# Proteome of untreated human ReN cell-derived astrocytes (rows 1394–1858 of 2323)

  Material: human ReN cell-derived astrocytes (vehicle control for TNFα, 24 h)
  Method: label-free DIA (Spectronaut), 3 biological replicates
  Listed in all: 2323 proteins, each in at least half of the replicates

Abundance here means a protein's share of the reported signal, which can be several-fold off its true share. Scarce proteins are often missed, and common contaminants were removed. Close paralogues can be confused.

gene_name	protein_name	abundance (ppm)	seen_in
TMEM11	Transmembrane protein 11, mitochondrial	14	2/3
NBAS	NBAS subunit of NRZ tethering complex	14	3/3
DCAF8	DDB1- and CUL4-associated factor 8	14	3/3
CLIP2	CAP-Gly domain-containing linker protein 2	14	2/3
AASDHPPT	L-aminoadipate-semialdehyde dehydrogenase-phosphopantetheinyl transferase	14	3/3
FAM120C	Constitutive coactivator of PPAR-gamma-like protein 2	14	3/3
EIF4H	Eukaryotic translation initiation factor 4H	14	2/3
FARP1	FERM, ARHGEF and pleckstrin domain-containing protein 1	14	3/3
SPAG9	C-Jun-amino-terminal kinase-interacting protein 4	14	2/3
CHD4	Chromodomain-helicase-DNA-binding protein 4	14	3/3
TMSB10	Thymosin beta-10	14	2/3
ERLIN2	Erlin-2	14	2/3
TICAM2/TMED7	TIR domain-containing adapter molecule 2	14	2/3
ATL3	Atlastin-3	14	3/3
MTX1	Metaxin-1	14	3/3
CBX5	Chromobox protein homolog 5	14	2/3
SMPD1	Sphingomyelin phosphodiesterase	14	3/3
NAXE	NAD(P)H-hydrate epimerase	14	2/3
ZNF428	Zinc finger protein 428	14	2/3
KYAT3	Kynurenine--oxoglutarate transaminase 3	14	2/3
HAGH	Hydroxyacylglutathione hydrolase, mitochondrial	14	3/3
LMAN1	Protein ERGIC-53	14	2/3
PFDN1	Prefoldin subunit 1	14	2/3
LRPAP1	Alpha-2-macroglobulin receptor-associated protein	14	3/3
CCDC47	PAT complex subunit CCDC47	14	3/3
POLR2I	DNA-directed RNA polymerase II subunit RPB9	13	3/3
EXOC5	Exocyst complex component 5	13	3/3
USP9Y	Ubiquitin carboxyl-terminal hydrolase 9Y	13	3/3
UFD1	Ubiquitin recognition factor in ER-associated degradation protein 1	13	3/3
PTCD3	Small ribosomal subunit protein mS39	13	2/3
TST	Thiosulfate sulfurtransferase	13	3/3
SCFD1	Sec1 family domain-containing protein 1	13	3/3
BLVRA	Biliverdin reductase A	13	2/3
ERAP1	Endoplasmic reticulum aminopeptidase 1	13	2/3
PCYOX1	Prenylcysteine oxidase 1	13	2/3
ATOX1	Copper transport protein ATOX1	13	2/3
PCNA	Proliferating cell nuclear antigen	13	3/3
PYGL	Glycogen phosphorylase, liver form	13	3/3
AGA	N(4)-(beta-N-acetylglucosaminyl)-L-asparaginase	13	2/3
FERMT2	Fermitin family homolog 2	13	2/3
SDHB	Succinate dehydrogenase [ubiquinone] iron-sulfur subunit, mitochondrial	13	2/3
REXO2	Oligoribonuclease, mitochondrial	13	3/3
FHL2	Four and a half LIM domains protein 2	13	3/3
ATG9A	Autophagy-related protein 9A	13	3/3
MYO1B	Unconventional myosin-Ib	13	3/3
GYG1	Glycogenin-1	13	2/3
API5	Apoptosis inhibitor 5	13	3/3
SLC44A1	Choline transporter-like protein 1	13	3/3
NAPG	Gamma-soluble NSF attachment protein	13	3/3
CLPP	ATP-dependent Clp protease proteolytic subunit, mitochondrial	13	3/3
OXA1L	Mitochondrial inner membrane protein OXA1L	13	2/3
SMARCC2	SWI/SNF complex subunit SMARCC2	13	3/3
DHRS7	Dehydrogenase/reductase SDR family member 7	13	2/3
BTF3L4	Transcription factor BTF3 homolog 4	13	3/3
CLCN7	H(+)/Cl(-) exchange transporter 7	13	3/3
IRS2	Insulin receptor substrate 2	13	3/3
RAP1GDS1	Rap1 GTPase-GDP dissociation stimulator 1	13	3/3
NOLC1	Nucleolar and coiled-body phosphoprotein 1	13	3/3
SPCS3	Signal peptidase complex subunit 3	13	2/3
SGPL1	Sphingosine-1-phosphate lyase 1	12	3/3
SAR1B	Small COPII coat GTPase SAR1B	12	3/3
PSME2	Proteasome activator complex subunit 2	12	3/3
EIF3D	Eukaryotic translation initiation factor 3 subunit D	12	3/3
LMAN2L	VIP36-like protein	12	2/3
PLA2G15	Lysosomal phospholipase A and acyltransferase	12	3/3
DHRS1	Dehydrogenase/reductase SDR family member 1	12	3/3
PICALM	Phosphatidylinositol-binding clathrin assembly protein	12	3/3
NOC3L	Nucleolar complex protein 3 homolog	12	2/3
IFI16	Gamma-interferon-inducible protein 16	12	2/3
NDUFA7	NADH dehydrogenase [ubiquinone] 1 alpha subcomplex subunit 7	12	3/3
DDX23	Probable ATP-dependent RNA helicase DDX23	12	3/3
DBI	Acyl-CoA-binding protein	12	2/3
TRMT10C	tRNA methyltransferase 10 homolog C	12	2/3
RBM3	RNA-binding protein 3	12	2/3
ABCF1	ATP-binding cassette sub-family F member 1	12	3/3
TAGLN	Transgelin	12	3/3
CHMP2A	Charged multivesicular body protein 2a	12	3/3
MPP6		12	2/3
ACAP1	Arf-GAP with coiled-coil, ANK repeat and PH domain-containing protein 1	12	2/3
FAM98A	Protein FAM98A	12	2/3
MMS19	MMS19 nucleotide excision repair protein homolog	12	3/3
SNX6	Sorting nexin-6	12	2/3
ATXN2L	Ataxin-2-like protein	12	3/3
TPBG	Trophoblast glycoprotein	12	3/3
CYB5B	Cytochrome b5 type B	12	3/3
DAP3	Small ribosomal subunit protein mS29	12	3/3
TRIM2	Tripartite motif-containing protein 2	12	2/3
PABPN1	Polyadenylate-binding protein 2	12	2/3
PABPC4	Polyadenylate-binding protein 4	12	3/3
VPS18	Vacuolar protein sorting-associated protein 18 homolog	12	3/3
RCC2	Protein RCC2	12	2/3
AP1G1	AP-1 complex subunit gamma-1	12	3/3
MAP4K4	Mitogen-activated protein kinase kinase kinase kinase 4	12	3/3
EIF3J	Eukaryotic translation initiation factor 3 subunit J	12	2/3
YWHAH	14-3-3 protein eta	12	2/3
WASHC5	WASH complex subunit 5	12	3/3
ATXN10	Ataxin-10	12	3/3
LIMCH1	LIM and calponin homology domains-containing protein 1	12	3/3
COPS3	COP9 signalosome complex subunit 3	12	3/3
CDC42BPB	Serine/threonine-protein kinase MRCK beta	12	2/3
CSRP2	Cysteine and glycine-rich protein 2	12	3/3
ZNF326	DBIRD complex subunit ZNF326	12	2/3
RAB8B	Ras-related protein Rab-8B	11	3/3
SAFB2	Scaffold attachment factor B2	11	3/3
NTMT1	N-terminal Xaa-Pro-Lys N-methyltransferase 1	11	3/3
COL1A1	Collagen alpha-1(I) chain	11	3/3
MAT2B	Methionine adenosyltransferase 2 subunit beta	11	3/3
RAB13	Ras-related protein Rab-13	11	3/3
GPC1	Glypican-1	11	2/3
DAG1	Dystroglycan 1	11	3/3
WASL	Actin nucleation-promoting factor WASL	11	3/3
MOXD1	DBH-like monooxygenase protein 1	11	3/3
AAMDC	Mth938 domain-containing protein	11	3/3
SRSF11	Serine/arginine-rich splicing factor 11	11	2/3
TRIP6	Thyroid receptor-interacting protein 6	11	2/3
PDHX	Pyruvate dehydrogenase protein X component, mitochondrial	11	3/3
PSMD12	26S proteasome non-ATPase regulatory subunit 12	11	3/3
H2AFY2		11	2/3
PPOX	Protoporphyrinogen oxidase	11	3/3
CCAR1	Cell division cycle and apoptosis regulator protein 1	11	2/3
COPG2	Coatomer subunit gamma-2	11	3/3
EHMT2	Histone-lysine N-methyltransferase EHMT2	11	2/3
ACADSB	Short/branched chain specific acyl-CoA dehydrogenase, mitochondrial	11	2/3
VTI1B	Vesicle transport through interaction with t-SNAREs homolog 1B	11	3/3
EPS15L1	Epidermal growth factor receptor substrate 15-like 1	11	3/3
MESDC2		11	2/3
CADM1	Cell adhesion molecule 1	11	3/3
HSPA4L	Heat shock 70 kDa protein 4L	11	3/3
GMPR2	GMP reductase 2	11	2/3
LRRC8A	Volume-regulated anion channel subunit LRRC8A	11	3/3
CACYBP	Calcyclin-binding protein	11	2/3
SRP54	Signal recognition particle subunit SRP54	11	2/3
PLOD2	Procollagen-lysine,2-oxoglutarate 5-dioxygenase 2	11	3/3
ABHD12	Lysophosphatidylserine lipase ABHD12	11	3/3
MTA2	Metastasis-associated protein MTA2	11	3/3
NECTIN2	Nectin-2	11	2/3
PARP14	Protein mono-ADP-ribosyltransferase PARP14	11	3/3
RRP9	U3 small nucleolar RNA-interacting protein 2	11	2/3
MRPL45	Large ribosomal subunit protein mL45	11	2/3
MRPS23	Small ribosomal subunit protein mS23	11	2/3
USMG5		11	2/3
SEC24B	Protein transport protein Sec24B	11	3/3
MRPL41	Large ribosomal subunit protein mL41	11	2/3
RUFY2	RUN and FYVE domain-containing protein 2	11	3/3
TRIM47	E3 ubiquitin-protein ligase TRIM47	11	3/3
RPS27	Small ribosomal subunit protein eS27	11	2/3
PLOD1	Procollagen-lysine,2-oxoglutarate 5-dioxygenase 1	11	3/3
COMMD2	COMM domain-containing protein 2	11	3/3
MRPL47	Large ribosomal subunit protein uL29m	10	3/3
MRPL23	Large ribosomal subunit protein uL23m	10	3/3
STXBP1	Syntaxin-binding protein 1	10	3/3
COPS2	COP9 signalosome complex subunit 2	10	3/3
GOT1	Aspartate aminotransferase, cytoplasmic	10	3/3
EXOC1	Exocyst complex component 1	10	3/3
AP3D1	AP-3 complex subunit delta-1	10	3/3
PLEKHA5	Pleckstrin homology domain-containing family A member 5	10	2/3
SLC12A2	Solute carrier family 12 member 2	10	3/3
TPT1	Translationally-controlled tumor protein	10	2/3
RPE	Ribulose-phosphate 3-epimerase	10	3/3
STAT3	Signal transducer and activator of transcription 3	10	3/3
CDK5RAP3	CDK5 regulatory subunit-associated protein 3	10	3/3
ATP5S		10	3/3
DEK	Protein DEK	10	2/3
DNAJB11	DnaJ homolog subfamily B member 11	10	2/3
FTSJ3	pre-rRNA 2'-O-ribose RNA methyltransferase FTSJ3	10	3/3
CBX3	Chromobox protein homolog 3	10	2/3
L3HYPDH	Trans-3-hydroxy-L-proline dehydratase	10	2/3
NPLOC4	Nuclear protein localization protein 4 homolog	10	3/3
MRPS27	Small ribosomal subunit protein mS27	10	2/3
UBR4	E3 ubiquitin-protein ligase UBR4	10	3/3
ELOB	Elongin-B	10	2/3
PXMP2	Peroxisomal membrane protein 2	10	3/3
SLC25A13	Electrogenic aspartate/glutamate antiporter SLC25A13, mitochondrial	10	3/3
IDE	Insulin-degrading enzyme	10	3/3
PRKAA1	5'-AMP-activated protein kinase catalytic subunit alpha-1	10	2/3
ALDH1B1	Aldehyde dehydrogenase X, mitochondrial	9.9	3/3
FTH1	Ferritin heavy chain	9.9	3/3
NUP160	Nuclear pore complex protein Nup160	9.9	3/3
HAX1	HCLS1-associated protein X-1	9.9	3/3
IDH3G	Isocitrate dehydrogenase [NAD] subunit gamma, mitochondrial	9.8	2/3
STIM1	Stromal interaction molecule 1	9.8	2/3
FAM98B	Protein FAM98B	9.8	3/3
PREP	Prolyl endopeptidase	9.8	3/3
PPP1R12A	Protein phosphatase 1 regulatory subunit 12A	9.8	3/3
DNAJA3	DnaJ homolog subfamily A member 3, mitochondrial	9.7	3/3
PES1	Pescadillo homolog	9.7	3/3
FKBP4	Peptidyl-prolyl cis-trans isomerase FKBP4	9.6	3/3
BPNT1	3'(2'),5'-bisphosphate nucleotidase 1	9.6	2/3
MFF	Mitochondrial fission factor	9.6	3/3
BAX	Apoptosis regulator BAX	9.6	2/3
MOGS	Mannosyl-oligosaccharide glucosidase	9.6	2/3
ARF6	ADP-ribosylation factor 6	9.6	3/3
CADM4	Cell adhesion molecule 4	9.6	2/3
TIMM44	Mitochondrial import inner membrane translocase subunit TIM44	9.6	2/3
UBE2I	SUMO-conjugating enzyme UBC9	9.5	2/3
MYEF2	Myelin expression factor 2	9.5	2/3
MCCC1	Methylcrotonoyl-CoA carboxylase subunit alpha, mitochondrial	9.4	2/3
LZIC	Protein LZIC	9.4	3/3
PGM3	Phosphoacetylglucosamine mutase	9.4	3/3
ZFR	Zinc finger RNA-binding protein	9.4	3/3
PGRMC1	Membrane-associated progesterone receptor component 1	9.3	2/3
PDPR	Pyruvate dehydrogenase phosphatase regulatory subunit, mitochondrial	9.3	2/3
CUL3	Cullin-3	9.3	2/3
JAM2	Junctional adhesion molecule B	9.3	3/3
DDRGK1	DDRGK domain-containing protein 1	9.3	2/3
TPP2	Tripeptidyl-peptidase 2	9.3	2/3
EIF2AK2	Interferon-induced, double-stranded RNA-activated protein kinase	9.3	2/3
TMEM201	Transmembrane protein 201	9.2	2/3
NAA15	N-alpha-acetyltransferase 15, NatA auxiliary subunit	9.2	2/3
CELF1	CUGBP Elav-like family member 1	9.2	3/3
HTRA2	Serine protease HTRA2, mitochondrial	9.2	2/3
VCAN	Versican core protein	9.2	2/3
TMLHE	Trimethyllysine dioxygenase, mitochondrial	9.2	3/3
ATAD1	Outer mitochondrial transmembrane helix translocase	9.2	2/3
ATP6V1G1	V-type proton ATPase subunit G 1	9.1	2/3
MYDGF	Myeloid-derived growth factor	9.1	3/3
PDIA5	Protein disulfide-isomerase A5	9.1	2/3
TMEM106B	Transmembrane protein 106B	9.1	3/3
RNMT	mRNA cap guanine-N(7) methyltransferase	9.1	3/3
VPS45	Vacuolar protein sorting-associated protein 45	9.1	2/3
RAB21	Ras-related protein Rab-21	9.1	2/3
DBT	Lipoamide acyltransferase component of branched-chain alpha-keto acid dehydrogenase complex, mitochondrial	9.1	3/3
COQ8A	Atypical kinase COQ8A, mitochondrial	9.1	3/3
CSNK2A2	Casein kinase II subunit alpha'	9.1	3/3
ABCC1	Multidrug resistance-associated protein 1	9	3/3
MRPL58	Large ribosomal subunit protein mL62	9	3/3
VAC14	Protein VAC14 homolog	9	2/3
ATP6V0D1	V-type proton ATPase subunit d 1	9	2/3
MRPL46	Large ribosomal subunit protein mL46	8.9	3/3
ASNS	Asparagine synthetase [glutamine-hydrolyzing]	8.9	3/3
ATP2B1	Plasma membrane calcium-transporting ATPase 1	8.9	2/3
VPS4A	Vacuolar protein sorting-associated protein 4A	8.9	3/3
TRNT1	CCA tRNA nucleotidyltransferase 1, mitochondrial	8.9	3/3
NUDT16	U8 snoRNA-decapping enzyme	8.9	3/3
CPSF1	Cleavage and polyadenylation specificity factor subunit 1	8.9	3/3
PLS1	Plastin-1	8.9	2/3
RER1	Protein RER1	8.9	2/3
CRAT	Carnitine O-acetyltransferase	8.9	2/3
RDH14	Retinol dehydrogenase 14	8.8	3/3
ILK	Scaffold protein ILK	8.8	2/3
GDAP1	Ganglioside-induced differentiation-associated protein 1	8.8	3/3
CPNE2	Copine-2	8.8	3/3
UBA6	Ubiquitin-like modifier-activating enzyme 6	8.8	3/3
TFRC	Transferrin receptor protein 1	8.8	3/3
DDX19A	ATP-dependent RNA helicase DDX19A	8.8	3/3
NCLN	BOS complex subunit NCLN	8.7	2/3
CCDC90B	Coiled-coil domain-containing protein 90B, mitochondrial	8.7	2/3
GPD1L	Glycerol-3-phosphate dehydrogenase 1-like protein	8.7	2/3
IRGQ	Immunity-related GTPase family Q protein	8.7	2/3
POLR2B	DNA-directed RNA polymerase II subunit RPB2	8.7	3/3
LAMB2	Laminin subunit beta-2	8.6	3/3
SDSL	Serine dehydratase-like	8.6	2/3
TIMM10	Mitochondrial import inner membrane translocase subunit Tim10	8.5	2/3
CC2D1A	Coiled-coil and C2 domain-containing protein 1A	8.5	2/3
APOL2	Apolipoprotein L2	8.5	3/3
LRCH3	DISP complex protein LRCH3	8.4	3/3
RABGAP1	Rab GTPase-activating protein 1	8.4	3/3
DUT	Deoxyuridine 5'-triphosphate nucleotidohydrolase, mitochondrial	8.3	3/3
HSPBP1	Hsp70-binding protein 1	8.3	3/3
DPM3	Dolichol-phosphate mannosyltransferase subunit 3	8.3	2/3
MRPL18	Large ribosomal subunit protein uL18m	8.3	2/3
MRPL15	Large ribosomal subunit protein uL15m	8.3	3/3
YARS2	Tyrosine--tRNA ligase, mitochondrial	8.2	3/3
COL4A3BP		8.2	3/3
USP15	Ubiquitin carboxyl-terminal hydrolase 15	8.2	3/3
CPSF3	Cleavage and polyadenylation specificity factor subunit 3	8.2	3/3
SRP68	Signal recognition particle subunit SRP68	8.2	2/3
AGPAT1	1-acyl-sn-glycerol-3-phosphate acyltransferase alpha	8.2	2/3
NRM	Nurim	8.2	2/3
PPM1G	Protein phosphatase 1G	8.2	3/3
MECR	Enoyl-[acyl-carrier-protein] reductase, mitochondrial	8.1	2/3
MRPL37	Large ribosomal subunit protein mL37	8.1	2/3
AMDHD2	N-acetylglucosamine-6-phosphate deacetylase	8.1	3/3
DRAP1	Dr1-associated corepressor	8.1	2/3
TRIM25	E3 ubiquitin/ISG15 ligase TRIM25	8.1	2/3
PREX1	Phosphatidylinositol 3,4,5-trisphosphate-dependent Rac exchanger 1 protein	8	3/3
HDHD5	Haloacid dehalogenase-like hydrolase domain-containing 5	8	2/3
RDH10	Retinol dehydrogenase 10	8	3/3
ZMPSTE24	CAAX prenyl protease 1 homolog	8	2/3
LMF2	Lipase maturation factor 2	8	3/3
TMEM126A	Transmembrane protein 126A	8	3/3
DPY30	Protein dpy-30 homolog	7.9	2/3
PLCB3	1-phosphatidylinositol 4,5-bisphosphate phosphodiesterase beta-3	7.9	2/3
DIP2C	Disco-interacting protein 2 homolog C	7.9	3/3
PFDN6	Prefoldin subunit 6	7.9	3/3
ABLIM1	Actin-binding LIM protein 1	7.9	3/3
SEC14L2	SEC14-like protein 2	7.9	2/3
VASN	Vasorin	7.8	2/3
GNL1	Guanine nucleotide-binding protein-like 1	7.8	3/3
POLR2A	DNA-directed RNA polymerase II subunit RPB1	7.8	3/3
EXOC7	Exocyst complex component 7	7.8	3/3
GCLM	Glutamate--cysteine ligase regulatory subunit	7.8	3/3
MECP2	Methyl-CpG-binding protein 2	7.7	3/3
RAB3GAP2	Rab3 GTPase-activating protein non-catalytic subunit	7.7	2/3
UBE2Z	Ubiquitin-conjugating enzyme E2 Z	7.7	2/3
SRBD1	S1 RNA-binding domain-containing protein 1	7.6	3/3
TTC38	Tetratricopeptide repeat protein 38	7.6	3/3
TOM1L2	TOM1-like protein 2	7.6	2/3
ECM29		7.6	2/3
FIP1L1	Pre-mRNA 3'-end-processing factor FIP1	7.6	3/3
HGS	Hepatocyte growth factor-regulated tyrosine kinase substrate	7.5	2/3
POLR2E	DNA-directed RNA polymerases I, II, and III subunit RPABC1	7.5	2/3
ALDH16A1	Aldehyde dehydrogenase family 16 member A1	7.4	3/3
GMPPA	Mannose-1-phosphate guanylyltransferase regulatory subunit alpha	7.4	2/3
DNAJC13	DnaJ homolog subfamily C member 13	7.4	3/3
ACSF3	Malonate--CoA ligase ACSF3, mitochondrial	7.4	3/3
SMARCE1	SWI/SNF-related matrix-associated actin-dependent regulator of chromatin subfamily E member 1	7.4	3/3
IPO4	Importin-4	7.4	3/3
SNX4	Sorting nexin-4	7.4	3/3
POLR2C	DNA-directed RNA polymerase II subunit RPB3	7.4	2/3
YKT6	Synaptobrevin homolog YKT6	7.3	2/3
MYADM	Myeloid-associated differentiation marker	7.3	2/3
TIMM8B	Mitochondrial import inner membrane translocase subunit Tim8 B	7.3	3/3
USP9X	Ubiquitin carboxyl-terminal hydrolase 9X	7.3	3/3
SLC2A1	Solute carrier family 2, facilitated glucose transporter member 1	7.3	3/3
ACSF2	Medium-chain acyl-CoA ligase ACSF2, mitochondrial	7.2	3/3
TMEM167A	Protein kish-A	7.2	2/3
HDGFL2	Hepatoma-derived growth factor-related protein 2	7.2	3/3
COLGALT1	Procollagen galactosyltransferase 1	7.2	3/3
CDK9	Cyclin-dependent kinase 9	7.2	3/3
NDUFB7	NADH dehydrogenase [ubiquinone] 1 beta subcomplex subunit 7	7.2	2/3
MRPS16	Small ribosomal subunit protein bS16m	7.1	3/3
TJP1	Tight junction protein 1	7.1	2/3
COQ9	Ubiquinone biosynthesis protein COQ9, mitochondrial	7.1	3/3
RRAS2	Ras-related protein R-Ras2	7.1	3/3
LDAH	Lipid droplet-associated hydrolase	7.1	3/3
LPCAT1	Lysophosphatidylcholine acyltransferase 1	7	3/3
NUP88	Nuclear pore complex protein Nup88	7	2/3
NUDCD3	NudC domain-containing protein 3	7	3/3
GMPS	GMP synthase [glutamine-hydrolyzing]	7	2/3
CENPV	Centromere protein V	7	2/3
RBM12	RNA-binding protein 12	6.9	3/3
FTO	Alpha-ketoglutarate-dependent dioxygenase FTO	6.9	2/3
SH3GLB1	Endophilin-B1	6.9	2/3
TSFM	Elongation factor Ts, mitochondrial	6.9	2/3
EXOC3	Exocyst complex component 3	6.8	3/3
UBA3	NEDD8-activating enzyme E1 catalytic subunit	6.8	2/3
PDLIM2	PDZ and LIM domain protein 2	6.8	3/3
LUC7L2	Putative RNA-binding protein Luc7-like 2	6.8	2/3
SNRPGP15/SNRPG	Putative small nuclear ribonucleoprotein G-like protein 15	6.8	2/3
CCDC22	Coiled-coil domain-containing protein 22	6.8	3/3
SNTB2	Beta-2-syntrophin	6.7	2/3
SMAP1	Stromal membrane-associated protein 1	6.7	3/3
GUK1	Guanylate kinase	6.7	2/3
SMC3	Structural maintenance of chromosomes protein 3	6.7	2/3
PTPRF	Receptor-type tyrosine-protein phosphatase F	6.7	2/3
THBS1	Thrombospondin-1	6.7	3/3
ANP32E	Acidic leucine-rich nuclear phosphoprotein 32 family member E	6.7	3/3
PRKACA	cAMP-dependent protein kinase catalytic subunit alpha	6.7	2/3
TPD52L2	Tumor protein D54	6.6	2/3
HSPA13	Heat shock 70 kDa protein 13	6.6	2/3
SPTLC1	Serine palmitoyltransferase 1	6.6	3/3
FGF2	Fibroblast growth factor 2	6.6	2/3
GNPDA1	Glucosamine-6-phosphate deaminase 1	6.6	2/3
MRPL13	Large ribosomal subunit protein uL13m	6.6	2/3
RAB8A	Ras-related protein Rab-8A	6.6	2/3
EPM2AIP1	EPM2A-interacting protein 1	6.6	2/3
MRPL12	Large ribosomal subunit protein bL12m	6.6	3/3
GNB4	Guanine nucleotide-binding protein subunit beta-4	6.6	2/3
DNAJC7	DnaJ homolog subfamily C member 7	6.5	3/3
AP3M1	AP-3 complex subunit mu-1	6.5	2/3
TSTA3		6.5	2/3
DTD1	D-aminoacyl-tRNA deacylase 1	6.5	3/3
PDCD10	Programmed cell death protein 10	6.5	2/3
WBP11	WW domain-binding protein 11	6.4	2/3
YLPM1	YLP motif-containing protein 1	6.4	2/3
BCKDHB	2-oxoisovalerate dehydrogenase subunit beta, mitochondrial	6.4	2/3
MIEN1	Migration and invasion enhancer 1	6.4	3/3
VAMP7	Vesicle-associated membrane protein 7	6.4	3/3
RPL32	Large ribosomal subunit protein eL32	6.4	2/3
B3GAT3	Galactosylgalactosylxylosylprotein 3-beta-glucuronosyltransferase 3	6.4	2/3
CDK5	Cyclin-dependent kinase 5	6.4	3/3
RMDN1	Regulator of microtubule dynamics protein 1	6.4	2/3
CCDC51	Mitochondrial potassium channel	6.4	3/3
AGRN	Agrin	6.4	3/3
KIF1B	Kinesin-like protein KIF1B	6.4	3/3
RIN1	Ras and Rab interactor 1	6.4	3/3
SAE1	SUMO-activating enzyme subunit 1	6.3	2/3
RTL8C		6.3	3/3
MVD	Diphosphomevalonate decarboxylase	6.3	2/3
WASHC4	WASH complex subunit 4	6.3	2/3
INA	Alpha-internexin	6.2	3/3
NAT10	RNA cytidine acetyltransferase	6.2	3/3
PRPF31	U4/U6 small nuclear ribonucleoprotein Prp31	6.2	2/3
ARHGAP17	Rho GTPase-activating protein 17	6.1	2/3
AKAP12	A-kinase anchor protein 12	6.1	3/3
RRAS	Ras-related protein R-Ras	6.1	2/3
MRPL1	Large ribosomal subunit protein uL1m	6.1	2/3
UTRN	Utrophin	6	2/3
BRK1	Protein BRICK1	6	2/3
RUFY1	RUN and FYVE domain-containing protein 1	6	2/3
FECH	Ferrochelatase, mitochondrial	6	2/3
PSIP1	PC4 and SFRS1-interacting protein	6	2/3
DFFA	DNA fragmentation factor subunit alpha	6	3/3
NUP98	Nuclear pore complex protein Nup98-Nup96	6	2/3
THEM6	Protein THEM6	6	3/3
MCTS1	Malignant T-cell-amplified sequence 1	5.9	2/3
COMMD8	COMM domain-containing protein 8	5.9	3/3
RTCA	RNA 3'-terminal phosphate cyclase	5.9	2/3
CHCHD6	MICOS complex subunit MIC25	5.9	2/3
NT5DC2	5'-nucleotidase domain-containing protein 2	5.9	2/3
PARS2	Probable proline--tRNA ligase, mitochondrial	5.9	2/3
AGL	Glycogen debranching enzyme	5.9	3/3
SRSF10	Serine/arginine-rich splicing factor 10	5.9	2/3
ACTR10	Actin-related protein 10	5.9	3/3
SMS	Spermine synthase	5.9	3/3
FZD7	Frizzled-7	5.8	2/3
D2HGDH	D-2-hydroxyglutarate dehydrogenase, mitochondrial	5.8	3/3
RBP1	Retinol-binding protein 1	5.8	2/3
C14orf159		5.8	3/3
TKFC	Triokinase/FMN cyclase	5.8	3/3
NUP133	Nuclear pore complex protein Nup133	5.8	2/3
EIF3H	Eukaryotic translation initiation factor 3 subunit H	5.8	2/3
PPP1R9B	Neurabin-2	5.8	3/3
PDLIM7	PDZ and LIM domain protein 7	5.8	2/3
BYSL	Bystin	5.8	3/3
FLAD1	FAD synthase	5.8	3/3
HDAC6	Protein deacetylase HDAC6	5.8	2/3
PNPT1	Polyribonucleotide nucleotidyltransferase 1, mitochondrial	5.8	2/3
SH3BP4	SH3 domain-binding protein 4	5.7	2/3
SRSF5	Serine/arginine-rich splicing factor 5	5.7	2/3
COA3	Cytochrome c oxidase assembly factor 3 homolog, mitochondrial	5.7	2/3
RAE1	mRNA export factor RAE1	5.7	2/3
CAPZA1	F-actin-capping protein subunit alpha-1	5.7	2/3
NSUN2	RNA cytosine C(5)-methyltransferase NSUN2	5.7	2/3
DNAJC11	DnaJ homolog subfamily C member 11	5.7	2/3
MAGED2	Melanoma-associated antigen D2	5.6	3/3
RAP2B	Ras-related protein Rap-2b	5.6	2/3
SELENOH	Selenoprotein H	5.6	2/3
NHLRC2	NHL repeat-containing protein 2	5.6	2/3
NDUFB1	NADH dehydrogenase [ubiquinone] 1 beta subcomplex subunit 1	5.6	3/3
RANBP2	E3 SUMO-protein ligase RanBP2	5.6	3/3
CPD	Carboxypeptidase D	5.6	3/3
GOLT1B	Vesicle transport protein GOT1B	5.6	3/3
RBM12B	RNA-binding protein 12B	5.5	2/3
NELFB	Negative elongation factor B	5.5	3/3
COPS7A	COP9 signalosome complex subunit 7a	5.5	2/3
MAN2B2	Epididymis-specific alpha-mannosidase	5.5	3/3
AARSD1	Alanyl-tRNA editing protein Aarsd1	5.5	2/3
PEX11B	Peroxisomal membrane protein 11B	5.5	2/3
EDF1	Endothelial differentiation-related factor 1	5.5	2/3
ALG11	GDP-Man:Man(3)GlcNAc(2)-PP-Dol alpha-1,2-mannosyltransferase	5.5	3/3
SCO1	Protein SCO1 homolog, mitochondrial	5.5	2/3
ARVCF	Splicing regulator ARVCF	5.5	3/3
CCDC127	Coiled-coil domain-containing protein 127	5.4	2/3
RPRD1B	Regulation of nuclear pre-mRNA domain-containing protein 1B	5.4	2/3
TSNAX	Translin-associated protein X	5.4	2/3
STARD3NL	STARD3 N-terminal-like protein	5.4	2/3
USP7	Ubiquitin carboxyl-terminal hydrolase 7	5.3	2/3
ODR4	Protein odr-4 homolog	5.3	3/3
DRG2	Developmentally-regulated GTP-binding protein 2	5.3	2/3
NUMBL	Numb-like protein	5.3	3/3
DHRS7B	Dehydrogenase/reductase SDR family member 7B	5.3	3/3
PRPF38A	Pre-mRNA-splicing factor 38A	5.3	2/3
NEDD4	E3 ubiquitin-protein ligase NEDD4	5.3	3/3
DNAAF5	Dynein axonemal assembly factor 5	5.2	2/3
ARSB	Arylsulfatase B	5.2	2/3
SRP72	Signal recognition particle subunit SRP72	5.2	2/3
POGLUT1	Protein O-glucosyltransferase 1	5.2	2/3
RETSAT	All-trans-retinol 13,14-reductase	5.2	2/3
RABGEF1	Rab5 GDP/GTP exchange factor	5.2	2/3
HGH1	Protein HGH1 homolog	5.2	3/3
ABI1	Abl interactor 1	5.1	2/3
RTN1	Reticulon-1	5.1	2/3
NUP210	Nuclear pore membrane glycoprotein 210	5.1	3/3